FBL – Fibrillarin in Chlorocebus sabaeus [A0A0D9QUW2]

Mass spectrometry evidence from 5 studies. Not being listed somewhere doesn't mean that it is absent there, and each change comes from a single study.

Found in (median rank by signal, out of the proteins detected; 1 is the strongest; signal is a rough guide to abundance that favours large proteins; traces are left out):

- COS-7 cells	#270 of 7900 (1 study)
- Vero E6 cells (Chlorocebus sabaeus with Severe acute respiratory syndrome coronavirus 2)	#680 of 4300 (4 studies, 410 to 2700)
- Vero E6 cells	#1700 of 5100 (2 studies, 580 to 2800)